Protein composition of Gannan cattle-yak hybrid milk

Cattle-yak are hybrids of yak and domestic cattle, bred on the Tibetan plateau. Whole milk from Gannan cattle-yak was acetone-precipitated, digested, labelled with tandem mass tags and analysed by LC-MS/MS, with peptides matched to the cattle protein database. Beta-lactoglobulin is partly listed under the gene name PAEP.

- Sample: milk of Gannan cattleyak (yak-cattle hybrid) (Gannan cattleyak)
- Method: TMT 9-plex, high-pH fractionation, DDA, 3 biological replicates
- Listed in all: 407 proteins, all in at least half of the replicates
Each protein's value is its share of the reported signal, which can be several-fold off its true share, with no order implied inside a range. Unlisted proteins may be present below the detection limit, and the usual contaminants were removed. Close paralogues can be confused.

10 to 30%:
CSN1S2 (Alpha-S2-casein) [P02663].

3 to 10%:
ALB (Albumin) [P02769]; CSN1S1 (Alpha-S1-casein) [P02662]; PAEP (Lipocln_cytosolic_FA-bd_dom domain-containing protein) [A0A3Q1M701].

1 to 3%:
A0A3Q1M3L6 (Ig-like domain-containing protein); B5B0D4 (Major allergen beta-lactoglobulin); BTN1A1 (Butyrophilin subfamily 1 member A1) [F1MZQ4]; C3 (Complement C3) [Q2UVX4]; CSN2 (Beta-casein) [P02666]; CSN3 (Kappa-casein) [P02668]; LALBA (Alpha-lactalbumin) [P00711]; LTF (Lactotransferrin) [P24627]; MFGE8 (Lactadherin) [Q95114]; PIGR (Polymeric immunoglobulin receptor) [P81265].
PLIN2 (Perilipin-2) [Q9TUM6]; SPP1 (Osteopontin) [P31096]; TF (Beta-1 metal-binding globulin) [G3X6N3]; XDH (Xanthine dehydrogenase/oxidase) [P80457].

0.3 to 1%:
A0A3Q1N3I9 (Ig-like domain-containing protein); ABCG2 (Broad substrate specificity ATP-binding cassette transporter ABCG2) [Q4GZT4]; ACTB/ACTG1 (Actin, cytoplasmic 1) [P60712]; ANG1 (Angiogenin-1) [P10152]; APOA1 (Apolipoprotein A-I) [P15497]; AZGP1 (Zinc-alpha-2-glycoprotein) [Q3ZCH5]; CD5L (CD5 molecule like) [A6QNW7]; CREG1 (Cellular repressor of E1A-stimulated genes 1) [Q148D9]; FABP3 (Fatty acid-binding protein, heart) [P10790]; FASN (Fatty acid synthase) [Q71SP7]; FGA (Fibrinogen alpha chain) [P02672]; FGFBP1 (Fibroblast growth factor-binding protein 1) [Q9MZ06]; FGG (Fibrinogen gamma-B chain) [P12799]; FOLR1 (Folate receptor alpha) [P02702].
G3MXB5 (Ig-like domain-containing protein); G5E513 (Ig mu chain C region); GC (Vitamin D-binding protein) [Q3MHN5]; GLYCAM1 (Glycosylation-dependent cell adhesion molecule 1) [P80195]; GP2 (Glycoprotein 2) [A0A3Q1M193]; GRN (Granulin) [Q2HJI6]; GSN (Gelsolin) [Q3SX14]; HHIPL2 (HHIP like 2) [E1BGX8]; HSPA8 (Heat shock cognate 71 kDa protein) [P19120]; IDH1 (Isocitrate dehydrogenase [NADP] cytoplasmic) [Q9XSG3]; IGK (IGK protein) [Q05B55]; IGL@ (Immunoglobulin light chain, lambda gene cluster) [Q1RMN8]; KNG1 (Kininogen-1) [P01044]; LPL (Lipoprotein lipase) [P11151].
LPO (Lactoperoxidase) [P80025]; NUCB1 (Nucleobindin-1) [Q0P569]; PLG (Plasminogen) [P06868]; Q9TRB9 (Enterotoxin-binding glycoprotein PP20K); QSOX1 (Sulfhydryl oxidase) [A6QQA8]; SLC34A2 (Sodium-dependent phosphate transport protein 2B) [Q27960]; TTR (Transthyretin) [O46375].

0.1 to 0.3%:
A0A3Q1LPG0 (Ig-like domain-containing protein); A1BG (Alpha-1B-glycoprotein) [Q2KJF1]; A2M (Alpha-2-macroglobulin) [Q7SIH1]; ACTA1/ACTC1/ACTA2/… (Actin, alpha skeletal muscle) [P68138]; AHSG (Alpha-2-HS-glycoprotein) [P12763]; ALDOA (Fructose-bisphosphate aldolase) [A6QLL8]; ANXA1 (Annexin A1) [P46193]; ANXA2 (Annexin A2) [P04272]; ANXA5 (Annexin A5) [P81287]; APOA4 (Apolipoprotein A-IV) [Q32PJ2]; APOH (Beta-2-glycoprotein 1) [P17690].
B2M (Beta-2-microglobulin) [P01888]; B4GALT1 (Beta-1,4-galactosyltransferase 1) [P08037]; C7 (Complement component C7) [Q29RQ1]; C9 (Complement component C9) [Q3MHN2]; CALR (Calreticulin) [P52193]; CATHL1 (Cathelicidin-1) [P22226]; CATHL6 (Cathelicidin-6) [P54228]; CD14 (Monocyte differentiation antigen CD14) [Q95122]; CD36 (Platelet glycoprotein 4) [P26201]; CD59 (CD59 glycoprotein) [Q32PA1]; CD9 (CD9 antigen) [P30932].
CDC42 (Cell division control protein 42 homolog) [Q2KJ93]; CFB (Complement factor B) [P81187]; CFH (Complement factor H) [Q28085]; CFL1 (Cofilin-1) [Q5E9F7]; CLEC3B (Tetranectin) [Q2KIS7]; CLU (Clusterin) [P17697]; COL14A1 (Collagen type XIV alpha 1 chain) [A0A3Q1N775]; CP (Ceruloplasmin) [A0A3Q1MI22]; CRISP3 (Cysteine-rich secretory protein 2) [Q3ZCL0]; CRISPLD2 (Cysteine-rich secretory protein LCCL domain-containing 2) [A6QLZ7]; CST3 (Cystatin-C) [P01035].
CTSD (Cathepsin D) [P80209]; DHRS1 (Dehydrogenase/reductase (SDR family) member 1) [Q2KIS4]; DNAJC3 (DnaJ homolog subfamily C member 3) [Q27968]; ENO1 (Alpha-enolase) [Q9XSJ4]; ENPP3 (Ectonucleotide pyrophosphatase/phosphodiesterase family member 3) [P15396]; EZR (Ezrin) [P31976]; F2 (Prothrombin) [P00735]; FGB (Fibrinogen beta chain) [P02676]; FN1 (Fibronectin) [P07589]; GDI2 (Rab GDP dissociation inhibitor beta) [P50397]; GGT1 (Uncharacterized protein) [G3N2D8].
H2BC12/H2BC15 (Histone H2B type 1-K) [Q2M2T1]; HP (Haptoglobin) [Q2TBU0]; HPX (Hemopexin) [Q3SZV7]; HSPA5 (Endoplasmic reticulum chaperone BiP) [Q0VCX2]; ITIH4 (Inter-alpha-trypsin inhibitor heavy chain H4) [A0A3Q1MA31]; JCHAIN (Immunoglobulin J chain) [Q3SYR8]; LCN2 (Lipocalin 2) [E1B6Z6]; LOC104975830 (Uncharacterized protein) [F1N1Z8]; MUC1 (Mucin-1) [Q8WML4]; MUC15 (Mucin-15) [Q8MI01]; MYH1 (Myosin-1) [Q9BE40].
MYH7 (Myosin-7) [Q9BE39]; NELL2 (Protein kinase C-binding protein NELL2) [A6QR11]; NPC2 (NPC intracellular cholesterol transporter 2) [P79345]; NUCB2 (Nucleobindin 2) [Q0IIH5]; ORM1 (Alpha-1-acid glycoprotein) [Q3SZR3]; OS9 (Protein OS-9) [Q3MHX6]; P4HB (Protein disulfide-isomerase) [P05307]; PGLYRP1 (Peptidoglycan recognition protein 1) [Q8SPP7]; PPIA (Peptidyl-prolyl cis-trans isomerase A) [P62935]; PPIB (Peptidyl-prolyl cis-trans isomerase B) [P80311]; PTHLH (Parathyroid hormone-related protein) [P58073].
Q2KIU3 (Protein HP-25 homolog 2); RAB18 (Ras-related protein Rab-18) [Q0IIG8]; RAB1A (RAB1A, member RAS oncogene family) [A1L528]; RNASE4 (Ribonuclease 4) [P15467]; S100A8 (Protein S100-A8) [P28782]; SAA3 (Serum amyloid A-3 protein) [Q8SQ28]; SAR1A (Small COPII coat GTPase SAR1A) [Q3T0D7]; SDF4 (45 kDa calcium-binding protein) [Q3ZBZ1]; SERPINA1 (Alpha-1-antiproteinase) [P34955]; SERPINA3-7 (Serpin A3-7) [A2I7N3]; SERPINA3-7 (Serpin A3-7) [G8JKW7].
SERPINC1 (Antithrombin-III) [P41361]; SERPING1 (Factor XIIa inhibitor) [P50448]; SLC29A1 (Solute carrier family 29 (Nucleoside transporters), member 1) [Q3ZC83]; SOD1 (Superoxide dismutase [Cu-Zn]) [P00442]; STOM (STOM protein) [A8E4P3]; UBA52/RPS27A/UBB/… (Ubiquitin-ribosomal protein eL40 fusion protein) [P63048]; VAT1 (Vesicle amine transport 1) [F1MUP9]; VIM (Vimentin) [P48616]; YWHAZ (14-3-3 protein zeta/delta) [P63103].

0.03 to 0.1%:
A0A3Q1LJT1 (Ig-like domain-containing protein); A0A3Q1LSF0 (Ig-like domain-containing protein); A0A6B9SBI8 (Ig heavy chain variable region); A0A6B9SF49 (Ig lamda chain variable region); ACACA (Acetyl-CoA carboxylase 1) [Q9TTS3]; ACSL1 (Acyl-CoA synthetase long chain family member 1) [A0A3Q1NM08]; ACTN4 (Alpha-actinin-4) [A5D7D1]; AHNAK (AHNAK nucleoprotein) [A0A3Q1NE82]; AMBP (Protein AMBP) [P00978]; ANG2 (Angiogenin-2) [P80929]; ANGPTL4 (Angiopoietin-related protein 4) [Q2KJ51]; APOE (Apolipoprotein E) [Q03247]; ARF3/ARF2/ARF1 (ADP-ribosylation factor 3) [Q5E9I6]; ARF4 (ADP-ribosylation factor 4) [Q3SZF2]; ATP13A4 (Cation-transporting ATPase) [F1N272]; ATP5F1A (ATP synthase F(1) complex subunit alpha, mitochondrial) [P19483]; BoLA (MHC class I antigen) [Q3YJF7]; C4A (C4a anaphylatoxin) [E1BH06]; C4BPA (C4b-binding protein alpha chain) [Q28065]; CAP1 (Adenylyl cyclase-associated protein 1) [Q3SYV4]; CATHL2 (Cathelicidin-2) [P19660]; CATHL3 (Cathelicidin-3) [P19661]; CATHL4 (Cathelicidin-4) [P33046]; CATHL5 (Cathelicidin-5) [P54229]; CATHL7 (Cathelicidin-7) [P56425]; CD82 (Tetraspanin) [A0A3Q1NBQ9]; CDH1 (Cadherin-1) [Q6R8F2]; CFD (Complement factor D) [Q3T0A3]; CFI (Complement factor I) [A0A3Q1N461]; CHI3L1 (Chitinase-3-like protein 1) [P30922].
CIDEA (CIDE-N domain-containing protein) [G3N0M6]; CKM (Creatine kinase M-type) [Q9XSC6]; COL11A1 (Collagen alpha-1(XI) chain) [Q28083]; COL18A1 (COL18A1 protein) [A8E654]; COL1A1 (Collagen alpha-1(I) chain) [P02453]; COL1A2 (Collagen alpha-2(I) chain) [P02465]; CORO1A (Coronin-1A) [Q92176]; CTSB (Cathepsin B) [P07688]; CTSV/CTSL (Cathepsin L2) [Q5E998]; CTSZ (Cathepsin Z) [P05689]; CUTA (Protein CutA) [P69678]; CYB5R3 (NADH-cytochrome b5 reductase 3) [P07514]; DNAJB9 (J domain-containing protein) [G3MZ88]; ECM1 (ECM1 protein) [A5PJT7]; EEF1A1 (Elongation factor 1-alpha 1) [P68103]; EEF2 (Elongation factor 2) [Q3SYU2]; F1N160 (Uncharacterized protein); FGR (Tyrosine-protein kinase) [A5PKG9]; FST (Follistatin) [P50291]; G3N0S9 (Sushi domain-containing protein); G3N342 (Uncharacterized protein); GANAB (Glucosidase II alpha subunit) [A0A3Q1LZU8]; GAPDH (Glyceraldehyde-3-phosphate dehydrogenase) [P10096]; GLG1 (Golgi apparatus protein 1) [G3N2K4]; GNAS (Guanine nucleotide-binding protein G(s) subunit alpha isoforms short) [P04896]; GNB1 (Guanine nucleotide-binding protein G(I)/G(S)/G(T) subunit beta-1) [P62871]; H2AZ2/H2AZ1/H2AJ/… (Histone H2A.V) [Q32LA7]; H3-3A/H3-5 (Histone H3.2) [P84227]; HBA (Hemoglobin subunit alpha) [P01966]; HBB (Hemoglobin subunit beta) [P02070].
HRG (Histidine-rich glycoprotein) [Q9BGU1]; HSP90AA1 (Heat shock protein HSP 90-alpha) [Q76LV2]; HSPB1 (Heat shock protein beta-1) [Q3T149]; HTRA1 (Serine protease HTRA1) [F1N152]; HYOU1 (Hypoxia up-regulated 1) [A0A3Q1M930]; IL17REL (Interleukin 17 receptor E like) [G3N0X3]; ITIH1 (Inter-alpha-trypsin inhibitor heavy chain H1) [Q0VCM5]; ITIH2 (Inter-alpha-trypsin inhibitor heavy chain H2) [A0A3Q1LK49]; KRAS (KRAS proto-oncogene, GTPase) [A0A3Q1LMP2]; LBP (Lipopolysaccharide-binding protein) [Q2TBI0]; LCP1 (Lymphocyte cytosolic protein 1 (L-plastin)) [Q3ZC00]; LDHB (L-lactate dehydrogenase B chain) [Q5E9B1]; LOC100847119 (Ig-like domain-containing protein) [A0A3Q1LT19]; LOC618559 (Lipocln_cytosolic_FA-bd_dom domain-containing protein) [F1MK50]; LOC783399 (Lipocln_cytosolic_FA-bd_dom domain-containing protein) [G3MZU3]; LOC784932 (SERPIN domain-containing protein) [Q32T06]; LRG1 (Leucine-rich alpha-2-glycoprotein 1) [Q2KIF2]; MAN2B1 (Lysosomal alpha-mannosidase) [Q29451]; MARCKS (Myristoylated alanine-rich C-kinase substrate) [P12624]; MARCKSL1 (MARCKS-related protein) [Q0VBZ9]; MD2 (MD-2 protein) [Q2LGB2]; MGC151921 (Odorant-binding protein-like) [Q0IIA2]; MUC16 (Mucin-16) [F2FB38]; MYH9 (Myosin heavy chain 9) [F1MQ37]; MYL1 (Myosin light chain 1/3, skeletal muscle isoform) [A0JNJ5]; NDRG1 (Protein NDRG1) [Q3SYX0]; NME2/NME1-2/NME1-1 (Nucleoside diphosphate kinase B) [Q3T0Q4]; NT5E (5'-nucleotidase) [Q05927]; P4HA1 (Prolyl 4-hydroxylase subunit alpha-1) [Q1RMU3]; P4HA2 (Procollagen-proline 4-dioxygenase) [F1MJQ4].
PCDHGA2 (PCDHGA2 protein) [A5D7Q6]; PDIA3 (Protein disulfide-isomerase A3) [P38657]; PEBP1 (Phosphatidylethanolamine-binding protein 1) [P13696]; PFN1 (Profilin-1) [P02584]; PGD (6-phosphogluconate dehydrogenase, decarboxylating) [Q3ZCI4]; PGK1 (Phosphoglycerate kinase 1) [Q3T0P6]; PKM (Pyruvate kinase) [A5D984]; PLIN3 (Perilipin) [Q3SX32]; PRKCSH (Glucosidase 2 subunit beta) [Q28034]; PRSS23 (Serine protease 23) [Q1LZE9]; PSAP (Prosaposin) [P26779]; PTGDS (Prostaglandin-H2 D-isomerase) [O02853]; Q2KIT0 (Protein HP-20 homolog); RAB11A/RAB11B (Ras-related protein Rab-11A) [Q2TA29]; RAB35 (RAB35, member RAS oncogene family) [A0A3Q1MQN4]; RAB6B (Ras-related protein Rab-6B) [A6QR46]; RAB7A (Ras-related protein Rab-7a) [Q3T0F5]; RAC1/RAC2 (Ras-related C3 botulinum toxin substrate 1) [P62998]; RALA (Small monomeric GTPase) [Q3ZCK2]; RHOA/RHOC (Transforming protein RhoA) [P61585]; RNASE1 (Ribonuclease pancreatic) [P61823]; S100A9 (Protein S100-A9) [P28783]; SCGB1D (Secretoglobin family 1D member) [A0JNP2]; SDC2 (Syndecan-2) [Q58DD4]; SELENBP1 (Methanethiol oxidase) [Q2KJ32]; SELENOF (Selenoprotein F) [A8YXY3]; SERPINA3-5/SERPINA3-3/SERPINA3-4/… (Serpin A3-5) [A2I7N1]; SERPINB1 (Leukocyte elastase inhibitor) [Q1JPB0]; SERPIND1 (Serpin family D member 1) [A0A3Q1MAK6]; SERPINF1 (Pigment epithelium-derived factor) [Q95121].
SERPINF2 (Alpha-2-antiplasmin) [P28800]; SFT2D2 (Vesicle transport protein) [A6QPB4]; SIL1 (Nucleotide exchange factor SIL1) [Q32KV6]; SLC28A3 (Sodium/nucleoside cotransporter) [F1MGR1]; SLC39A8 (Solute carrier family 39 member 8) [E1BQ28]; SLC7A4 (Solute carrier family 7 member 4) [E1BCI3]; SNAP23 (Synaptosomal-associated protein) [Q2T9M8]; STXBP2 (Syntaxin binding protein 2) [Q2NL10]; TALDO1 (Transaldolase) [Q2TBL6]; TGFB2 (Transforming growth factor beta-2 proprotein) [P21214]; TGOLN2 (TGOLN2 protein) [A6QQ20]; THBS1 (Thrombospondin-1) [Q28178]; TIMP2 (Metalloproteinase inhibitor 2) [P16368]; TIMP3 (Metalloproteinase inhibitor 3) [P79121]; TNFAIP6 (TNF alpha induced protein 6) [F6PZM2]; TPI1 (Triosephosphate isomerase) [Q5E956]; TPM1 (Tropomyosin alpha-1 chain) [Q5KR49]; TUBA1C/TUBA1D/TUBA3 (Tubulin alpha-1C chain) [Q3ZCJ7]; TUBB5/TUBB2B/TUBB4B (Tubulin beta-5 chain) [Q2KJD0]; TXN (Thioredoxin) [O97680]; TXNDC5 (Uncharacterized protein) [A0A3Q1LUG9]; WARS1 (Tryptophan--tRNA ligase, cytoplasmic) [P17248]; YWHAG (14-3-3 protein gamma) [P68252].

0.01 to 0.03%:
A0A3Q1LWV8 (Ig lamda chain variable region); A0A6B9SED3 (Ig lamda chain variable region); ACO1 (Cytoplasmic aconitate hydratase) [Q0VCU1]; ACTN1 (Alpha-actinin-1) [Q3B7N2]; ADAM10 (Disintegrin and metalloproteinase domain-containing protein 10) [Q10741]; AKR1A1 (Aldo-keto reductase family 1 member A1) [Q3ZCJ2]; ALPL (Alkaline phosphatase, tissue-nonspecific isozyme) [P09487]; AOC3 (Primary amine oxidase, liver isozyme) [Q29437].
ARHGDIB (Rho GDP-dissociation inhibitor 2) [Q9TU03]; ATP1A2/ATP1A1 (Sodium/potassium-transporting ATPase subunit alpha-2) [A2VDL6]; ATP2A1 (Sarcoplasmic/endoplasmic reticulum calcium ATPase 1) [Q0VCY0]; AZU1 (Azurocidin 1) [G3N0Q8]; BASP1 (Brain acid soluble protein 1) [P80724]; BDA20 (Allergen Bos d 2) [Q28133]; BSG (Basigin) [Q3ZBX0]; C1QTNF5 (C1QTNF5 protein) [A5PJL8].
C6 (Complement component C6) [Q29RU4]; CCL28 (C-C motif chemokine) [A6YT15]; CCN1 (Cellular communication network factor 1) [Q3ZC35]; CHP1 (Calcineurin B homologous protein 1) [Q3SYS6]; CLTC (Clathrin heavy chain 1) [P49951]; CNTFR (Ciliary neurotrophic factor receptor) [A0A3Q1LQY1]; CRTAC1 (Cartilage acidic protein 1) [A0A3Q1LN98]; CRTAP (Uncharacterized protein) [E1BJ75].
CTSS (Cathepsin S) [P25326]; EHD4 (EH domain containing 4) [E1BJV0]; F1MJB5 (Filaggrin); F9 (Coagulation factor IX) [P00741]; FBLN1 (Fibulin-1) [A0A3Q1MG73]; GIPC2 (PDZ domain-containing protein GIPC2) [Q1JQD4]; GNAQ (G protein subunit alpha q) [E1BA29]; GNB2 (Guanine nucleotide-binding protein G(I)/G(S)/G(T) subunit beta-2) [P11017].
GNG12 (Guanine nucleotide-binding protein G(I)/G(S)/G(O) subunit gamma-12) [Q28024]; GPAT4 (Glycerol-3-phosphate acyltransferase 4) [A3FPG8]; GPRC5B (G protein-coupled receptor class C group 5 member B) [Q1JPD9]; H4-16 (Histone H4) [A0A3Q1MDT7]; HEBP1 (Heme-binding protein 1) [Q148C9]; HNRNPA2B1 (Heterogeneous nuclear ribonucleoproteins A2/B1) [Q2HJ60]; HSP90AB1 (Heat shock protein HSP 90-beta) [Q76LV1]; HSPA1A/HSPA1B (Heat shock 70 kDa protein 1A) [Q27975].
HSPG2 (Heparan sulfate proteoglycan 2) [F1MER7]; KRI1 (Protein KRI1 homolog) [Q0V8M0]; LAMC1 (Laminin subunit gamma 1) [F1MD77]; LASP1 (LIM and SH3 domain protein 1) [Q3B7M5]; LGMN (Legumain) [Q95M12]; LIPG (Lipoprotein lipase) [A0A3Q1LR40]; LOC101908350 (Lipocln_cytosolic_FA-bd_dom domain-containing protein) [G3X701]; LOC787904 (CD5 molecule like) [A0A3Q1MHR7].
LSS (Lanosterol synthase) [P84466]; MGC137099 (Hepatitis A virus cellular receptor 1 N-terminal domain containing protein) [Q2KII3]; MMP9 (Matrix metalloproteinase-9) [P52176]; MSN (Moesin) [Q2HJ49]; MYH3 (MYH3 protein) [A6QPA6]; MYL2 (Myosin regulatory light chain 2, ventricular/cardiac muscle isoform) [Q3SZE5]; MYL3 (Myosin light chain 3) [P85100]; MYLPF (Myosin regulatory light chain 2, skeletal muscle isoform) [Q0P571].
NHERF1 (Na(+)/H(+) exchange regulatory cofactor NHE-RF1) [Q3SZK8]; PARK7 (Parkinson disease protein 7 homolog) [Q5E946]; PDIA6 (Protein disulfide isomerase family A member 6) [F6QH94]; PRKG2 (cGMP-dependent protein kinase) [F1MDQ6]; PRTN3 (Proteinase 3) [G3MXK8]; PSMB1 (Proteasome subunit beta type-1) [Q2TBX6]; RAB5C/RAB5A (Ras-related protein Rab-5C) [Q58DS9]; RAP1A/RAP1B (Ras-related protein Rap-1A) [P62833].
RHEB (GTP-binding protein Rheb) [Q56JV3]; RRAS2 (RAS related 2) [A0A3Q1MPZ9]; SCGB2A2 (SCGB2A2 protein) [A6QPK0]; SNAP29 (Synaptosomal-associated protein 29) [Q0II86]; SND1 (Staphylococcal nuclease domain-containing protein 1) [Q863B3]; TCN2 (Transcobalamin-2) [Q9XSC9]; TGFBR3 (Transforming growth factor beta receptor 3) [A0A3Q1M0W4]; TKT (Transketolase) [Q6B855].
TMBIM1 (PP1201 protein) [Q6QRN7]; TMEM263 (Transmembrane protein 263) [Q3SYV1]; TPM3 (Tropomyosin alpha-3 chain) [Q5KR47]; TPT1 (Translationally-controlled tumor protein) [Q5E984]; WFDC2 (WAP four-disulfide core domain 2) [Q3T0Z0]; YKT6 (Synaptobrevin homolog YKT6) [Q3T000]; YWHAB (14-3-3 protein beta/alpha) [P68250]; YWHAE (14-3-3 protein epsilon) [P62261].
YWHAQ (14-3-3 protein theta) [Q3SZI4].

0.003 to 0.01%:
ACTN2 (Alpha-actinin-2) [Q3ZC55]; ACTR2 (Actin-related protein 2) [A7MB62]; AGRN (Agrin) [A0A3Q1MDW2]; ANXA4 (Annexin A4) [P13214]; CD46 (Membrane cofactor protein) [A0A3Q1LW07]; FLNA (Filamin A) [A0A3Q1M057]; GALM (Galactose mutarotase) [Q5EA79]; GDI1 (Rab GDP dissociation inhibitor alpha) [P21856]; GLIPR2 (GLI pathogenesis-related 2) [Q0VCH9]; GPD1 (Glycerol-3-phosphate dehydrogenase [NAD(+)], cytoplasmic) [Q5EA88]; GPI (Glucose-6-phosphate isomerase) [Q3ZBD7]; H1-3 (Histone H1.3) [A7MAZ5]; HSP90B1 (Endoplasmin) [Q95M18]; IST1 (IST1 homolog) [Q3ZBV1]; LAP3 (Cytosol aminopeptidase) [P00727]; LOC787225 (LOC787225 protein) [A5PJJ4]; LYN (Tyrosine-protein kinase) [F1N261]; MASP1 (Mannan binding lectin serine peptidase 1) [A0A3Q1MG08]; MYL12B/MYL9 (Myosin regulatory light chain 12B) [A4IF97]; MYL6 (Myosin light polypeptide 6) [P60661]; NECTIN2 (Nectin cell adhesion molecule 2) [Q17QC7]; ODF3B (Outer dense fiber of sperm tails 3B) [A0A3Q1NN30]; PDXK (Pyridoxal kinase) [Q0II59]; PFKL (ATP-dependent 6-phosphofructokinase, liver type) [A1A4J1]; PRDX1 (Peroxiredoxin-1) [Q5E947].
RAB3A (Ras-related protein Rab-3A) [P11023]; RPS6 (Small ribosomal subunit protein eS6) [Q5E995]; RRBP1 (Ribosome binding protein 1) [A0A3Q1LHT7]; SARS1 (Serine--tRNA ligase, cytoplasmic) [Q9GMB8]; SDS (L-serine dehydratase/L-threonine deaminase) [Q0VCW4]; SGLT1 (Na+/glucose cotransporter) [Q8MKB7]; SLC38A10 (Solute carrier family 38 member 10) [E1BF27]; SRPRA (Signal recognition particle receptor subunit alpha) [Q3MHE8]; TNFRSF21 (TNF receptor superfamily member 21) [Q08DN1]; TOM1L1 (Target of myb1 like 1 membrane trafficking protein) [Q0P5B5]; VCP (Transitional endoplasmic reticulum ATPase) [Q3ZBT1].

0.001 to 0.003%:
ACO2 (Aconitate hydratase, mitochondrial) [P20004]; ACSS2 (Propionate--CoA ligase) [A7YWF1]; CL43 (Collectin-43) [P42916]; DYNC1H1 (Dynein cytoplasmic 1 heavy chain 1) [E1BDX8]; GOLM2 (Protein GOLM2) [A2VE10]; RPN1 (Dolichyl-diphosphooligosaccharide--protein glycosyltransferase subunit 1) [A3KN04]; SLC16A1 (Monocarboxylate transporter 1) [Q3MHW6].

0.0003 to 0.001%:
NID1 (NID1 protein) [A6QNS6].

The list is headed by alpha-S2- and alpha-S1-casein, beta-lactoglobulin and albumin. Further down come milk-fat-globule membrane proteins such as xanthine dehydrogenase, butyrophilin, perilipin-2 and lactadherin. Plasma proteins such as transferrin, complement C3 and immunoglobulin chains are also abundant, as expected in milk.